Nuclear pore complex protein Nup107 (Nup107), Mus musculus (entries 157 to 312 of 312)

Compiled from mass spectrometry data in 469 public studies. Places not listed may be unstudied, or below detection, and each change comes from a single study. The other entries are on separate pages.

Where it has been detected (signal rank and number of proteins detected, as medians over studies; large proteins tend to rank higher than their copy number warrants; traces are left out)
splenic red pulp macrophages	no. 2500 of 6400 (1 study)
Hoxb8 progenitor cells	no. 2100 of 4800 (1 study)
neuroblastoma tumor	no. 2800 of 8200 (2 studies, 2100 to 3500)
oocytes and preimplantation embryos	no. 1600 of 2600 (1 study)
small intestine epithelium	no. 2000 of 4200 (2 studies, 1800 to 2300)
mesangial cells	no. 1900 of 3500 (1 study)
NCU10K cells	no. 1900 of 3600 (1 study)
testis	no. 2400 of 5900 (7 studies, 1600 to 4300)
lineage-negative bone marrow cells	no. 2000 of 4000 (1 study)
pancreatic cancer cells	no. 2700 of 7100 (1 study)
circle of Willis	no. 2000 of 4000 (1 study)
striatum	no. 2800 of 7700 (2 studies, 2700 to 2900)
kidney glomerulus	no. 3000 of 8800 (1 study)
brain endothelial cells	no. 2100 of 4300 (5 studies, 1900 to 2900)
cortical cultures (Mus musculus with Human alphaherpesvirus 1)	no. 2100 of 4100 (1 study)
hypothalamus	no. 2700 of 6700 (2 studies, 1000 to 4300)
lymph node fibroblastic reticular cells	no. 1700 of 2800 (1 study)
mast cells	no. 2700 of 6600 (1 study)
macrophages	no. 2400 of 5500 (2 studies, 1800 to 3000)
calvaria	no. 2200 of 4600 (1 study)
embryonic cerebral cortex	no. 2600 of 6200 (2 studies, 2000 to 3100)
cerebellum	no. 2700 of 6600 (3 studies, 2500 to 4400)
pericytes	no. 2400 of 5000 (1 study)
peritoneal exudate cells	no. 2300 of 4700 (1 study)
bone marrow monocytes	no. 2100 of 4100 (1 study)
cortical neurons	no. 2600 of 5800 (6 studies, 1300 to 4700)
pelvis	no. 2700 of 6100 (1 study)
jejunum	no. 2800 of 6700 (2 studies, 2100 to 3600)
E0771 cells	no. 2600 of 6000 (1 study)
nucleus pulposus	no. 2200 of 4300 (1 study)
femur	no. 2700 of 6200 (1 study)
retina	no. 2700 of 5900 (6 studies, 1500 to 3400)
oocytes	no. 2100 of 3600 (4 studies, 1300 to 2400)
Hoxb8-derived neutrophils	no. 2200 of 3900 (1 study)
alveolar macrophages	no. 2200 of 4000 (1 study)
fetal liver HSPCs	no. 2200 of 3800 (1 study)
bEnd.3 cells	no. 2600 of 5300 (2 studies, 1800 to 3400)
marginal zone B cells	no. 2500 of 4900 (1 study)
splenic marginal zone B cells	no. 2500 of 4900 (1 study)
peritoneal macrophages	no. 3000 of 6800 (1 study)
intestinal epithelial cells	no. 3100 of 7300 (1 study)
lung	no. 3000 of 6500 (12 studies, middle half 2600 to 3100)
cortical thymic epithelial cells	no. 2000 of 2900 (1 study)
epididymal white adipose tissue	no. 2800 of 5900 (2 studies, 2000 to 3700)
cortical cultures	no. 2400 of 4200 (1 study)
cultured microglia	no. 3100 of 7000 (1 study)
colon	no. 3400 of 8200 (4 studies, 2900 to 4900)
cerebral cortex	no. 3100 of 6800 (5 studies, 1800 to 4700)
heart	no. 2600 of 4800 (5 studies, 990 to 3700)
glomerulus	no. 2700 of 5100 (4 studies, 2600 to 3300)
blood basophils	no. 2300 of 3700 (1 study)
forepaw	no. 2300 of 3500 (1 study)
stomach	no. 3400 of 7700 (3 studies, 3100 to 4500)
pancreatic cancer organoids	no. 2800 of 5100 (1 study)
Paneth cells	no. 2700 of 4600 (1 study)
Paneth cells (Mus musculus with Salmonella enterica)	no. 2700 of 4600 (1 study)
brain	no. 3100 of 6000 (19 studies, middle half 2600 to 3800)
skeletal muscle	no. 3200 of 6500 (3 studies, 2300 to 3600)
thalamus	no. 3800 of 8800 (1 study)
primary neurons	no. 3900 of 9200 (1 study)
Hoxb8-derived macrophages	no. 2900 of 5100 (2 studies)
dentate gyrus granule cell layer	no. 2500 of 3700 (1 study)
large intestine	no. 3500 of 7300 (1 study)
liver	no. 3100 of 5700 (35 studies, middle half 2400 to 3500)
thoracic aorta	no. 3700 of 7900 (1 study)
calvarial osteoblasts	no. 2900 of 4800 (1 study)
kidney	no. 3200 of 5900 (15 studies, middle half 2800 to 3900)
heart left ventricle	no. 3000 of 5100 (2 studies, 2800 to 3200)
cancer-associated fibroblasts	no. 3200 of 5500 (1 study)
prefrontal cortex	no. 3400 of 6200 (3 studies, 2800 to 3600)
γδT17 cells	no. 3400 of 6100 (1 study)
small intestine	no. 3400 of 6000 (2 studies, 3000 to 3700)
pancreas	no. 3800 of 7400 (2 studies, 3500 to 4000)
hippocampus	no. 3800 of 7300 (7 studies, 2600 to 4600)
subcutaneous white adipose tissue	no. 3800 of 7100 (2 studies, 3400 to 4100)
soleus muscle	no. 3100 of 4800 (1 study)
intestine	no. 4000 of 7800 (2 studies, 3900 to 4100)
aorta	no. 3100 of 4600 (2 studies, 3000 to 3200)
nucleus accumbens	no. 3400 of 5400 (1 study)
brown adipose tissue	no. 3800 of 6000 (5 studies, 3100 to 5300)
hippocampal neurons	no. 4300 of 7300 (2 studies, 4100 to 4500)
gonadal adipose tissue	no. 4100 of 6400 (1 study)
kidney tubules	no. 4000 of 6100 (2 studies, 3600 to 4400)
adipose tissue	no. 4200 of 6500 (1 study)
subcutaneous adipose tissue	no. 4900 of 8700 (1 study)
visceral adipose tissue	no. 4900 of 8700 (1 study)
gonadal white adipocytes	no. 4700 of 7600 (1 study)

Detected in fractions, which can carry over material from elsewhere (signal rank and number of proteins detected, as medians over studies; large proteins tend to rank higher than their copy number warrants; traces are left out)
brain, pericentric heterochromatin	no. 180 of 2800 (1 study)
pluripotent stem cells, chromatin	no. 300 of 5600 (1 study)
mesothelial cells, membranes	no. 310 of 6000 (1 study)
liver, pericentric heterochromatin	no. 210 of 2100 (1 study)
small intestinal epithelial cells, membranes	no. 390 of 6400 (1 study)
forebrain excitatory neurons, nucleus	no. 240 of 2100 (1 study)
early differentiated embryonic stem cells, chromatin	no. 370 of 4200 (1 study)
embryonic stem cells, chromatin	no. 350 of 3500 (5 studies, 290 to 610)
epiblast stem cells, chromatin	no. 390 of 4000 (1 study)
C2C12 cells, nucleus	no. 500 of 5800 (1 study)
hepatic stellate cells, membranes	no. 430 of 3900 (1 study)
brain, nucleus	no. 430 of 3100 (1 study)
embryonic stem cells, nuclear extract	no. 450 of 3200 (2 studies, 340 to 560)
brain endothelial cells, extracellular vesicles	no. 590 of 4900 (1 study)
embryonic stem cells, acid-extracted histones	no. 310 of 1200 (1 study)
stem cells, chromatin	no. 640 of 4600 (1 study)
embryonic stem cells, mitotic chromosomes	no. 540 of 3100 (1 study)
embryonic stem cells, nucleus	no. 660 of 4200 (3 studies, 310 to 1000)
leptotene/zygotene spermatocytes, chromatin	no. 430 of 1700 (1 study)
liver, nucleus	no. 590 of 2800 (1 study)
pancreas, soluble fraction	no. 740 of 4000 (1 study)
gonadal white adipocytes, culture medium	no. 1500 of 6900 (1 study)
cerebral cortex, synaptoneurosomes	no. 1800 of 8600 (1 study)
bone marrow, membranes	no. 2000 of 8500 (1 study)

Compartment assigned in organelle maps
nucleus, including nuclear pore complex	cortical neurons

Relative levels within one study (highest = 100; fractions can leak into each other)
microglia 100, BV-2 cells 58, cultured microglia 30
bone marrow 100, spleen 89, lung 85, small intestine 68, down to gonadal adipose tissue 44
fractions of neural stem cells: nucleus 100, whole 35, cytosol 9

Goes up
LPS + IL-4 stimulation vs naive [primary B cells from mouse lymph nodes, activated in culture]: 1.6-fold (n=3)
activated vs naive [primary B cells from mouse lymph nodes]: 1.6-fold (n=3)
anti-IgM + anti-CD40 (40 h) vs naive [B cells purified from lymph nodes of adult C57BL/6 mice]: 1.6-fold (n=3)
anti-IgM + anti-CD40 + IL-4 (40 h) vs naive [B cells purified from lymph nodes of adult C57BL/6 mice]: 1.6-fold (n=3)
anti-IgM + IL-4 (40 h) vs naive [B cells purified from lymph nodes of adult C57BL/6 mice]: 1.5-fold (n=3)
lysolecithin lesion at 7 dpi vs no injection [corpus callosum of mice]: 1.7-fold (n=4)
lysolecithin lesion at 14 dpi vs no injection [corpus callosum of mice]: 1.6-fold (n=5)
CYLD-deficient vs wild-type, day 4 of reprogramming [mouse embryonic fibroblasts and early iPSC colonies during reprogramming with Yamanaka factors]: 1.6-fold (n=3)
Rbm20 R636Q knock-in vs wild type [NP-40 soluble fraction of left ventricles of 14-17 week old mice]: 1.4-fold (n=6)

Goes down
Compound 27 Elovl1 inhibitor (7 days) vs vehicle [membrane fraction of bone marrow cells from INR leukemic mice co-cultured with bone marrow endothelial cells]: 2-fold (n=3)
GLP-1RA vs vehicle [hypothalamus of male diet-induced obese C57BL/6J mice]: 4.7-fold (n=5)
GLP-1RA/tesaglitazar conjugate vs vehicle [hypothalamus of male diet-induced obese C57BL/6J mice]: 13-fold (n=5)
4 weeks vs 1 week of age [kidney of C57BL/6J mice]: 1.7-fold (n=10)
Slc33a1 knockout with empty vector vs Slc33a1 cDNA add-back [Slc33a1 knockout KPK mouse lung cancer cells]: 1.5-fold (n=3)
hepatocyte Tsc1 knockout with RagA GTP vs wild type [livers of adult female mice after 24 h fasting]: 1.4-fold (n=4)
IgE and IL-4 vs untreated [cultured primary mouse mast cells]: 2.4-fold (n=4)

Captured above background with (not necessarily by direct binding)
EdU pulse vs DMSO control, harvested immediately [streptavidin pull-downs of EdU-labelled DNA-bound proteins from murine polyomavirus-infected C57 mouse embryonic fibroblasts]: 19-fold (n=5)
EdU pulse-chase (2 h) vs DMSO control with 2 h chase [streptavidin pull-downs of EdU-labelled DNA-bound proteins from murine polyomavirus-infected C57 mouse embryonic fibroblasts]: 14-fold (n=5)
TRF2 ChIP vs IgG ChIP [ChIP pull-downs of crosslinked chromatin from mouse R1E embryonic stem cells]: 4.4-fold (n=4)
EU-labelled vs no-EU control, 0 h of NANOG degradation [EU-RNA click-chemistry pull-downs from mouse embryonic stem cells]: quantified only in EU 0 h (n=3)
anti-PER2 immunoprecipitation vs IgG control, wild-type extract [immunoprecipitates from liver nuclear extracts of mice]: 4.9-fold (n=2)
TRF2 ChIP vs IgG ChIP [ChIP pull-downs of crosslinked chromatin from mouse liver]: 12-fold (n=4)

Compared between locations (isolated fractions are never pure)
isolated brain endothelial cells vs full brain tissue [Mus musculus]: 5.2-fold higher (n=4)
GFP-positive interneurons vs GFP-negative cells, both from sham mice [Mus musculus]: 2.5-fold lower (n=6)
GFP-positive interneurons vs GFP-negative cells, both sham [Mus musculus]: 3.5-fold higher (n=6)
kidney vs liver, ZT4 [Mus musculus nuclear extract]: 1.6-fold lower (n=3)
lung vs liver, ZT7 [Mus musculus nuclear extract]: 1.9-fold lower (n=3)
nucleus vs whole cell input [mouse neural stem cells]: 2.9-fold higher (n=4)
nucleus vs cytosol [mouse neural stem cells]: 11-fold higher (n=4)
outer nuclear layer vs photoreceptor segments, in control mice [Mus musculus]: 7.5-fold higher (n=6)
TIS vs parental cell lysate [Mus musculus T-cell blasts]: 9.4-fold lower (n=3)
TIS vs parental cell lysate [Mus musculus T-cell blasts]: 4.5-fold lower (n=3)
exosomes vs parental cell lysate [Mus musculus T-cell blasts]: 9-fold lower (n=3)

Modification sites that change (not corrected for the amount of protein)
S10 phosphorylation (Q8BH74): etoposide (0.5 µM, 4 h) vs untreated [mouse embryonic stem cells grown in SILAC medium]: 2.2-fold higher (n=2)
S11 phosphorylation (Q8BH74): insulin (100 nM, 10 min) vs no insulin, in dexamethasone-treated cells [mouse 3T3-L1 adipocytes differentiated in culture]: 1.6-fold higher (n=4)
S4 phosphorylation (Q8BH74): cisplatin (5 µM, 4 h) vs untreated [mouse embryonic stem cells grown in SILAC medium]: 3.6-fold lower (n=6)
S653 phosphorylation (Q8BH74): human ULK1 re-expression vs vector control, both starved in HBSS [ULK1/ULK2 double knockout mouse embryonic fibroblasts]: 5.5-fold higher (n=5)
S660 phosphorylation (Q8BH74): human ULK1 re-expression vs vector control, both starved in HBSS [ULK1/ULK2 double knockout mouse embryonic fibroblasts]: 4.2-fold higher (n=5)
S87 phosphorylation (Q8BH74): chronic insulin vs untreated, both insulin-stimulated [mouse 3T3-L1 adipocytes differentiated in culture]: 1.5-fold lower (n=4)
T46 phosphorylation (Q8BH74): LY2090314 (100 nM, 20 min) vs DMSO [mouse 3T3-L1 adipocytes differentiated in culture]: 2.4-fold lower (n=4)
T55 phosphorylation (Q8BH74): ruxolitinib and EPO vs EPO alone, wild-type JAK2 [mouse Ba/F3 pro-B cells expressing JAK2]: 1.7-fold lower (n=4)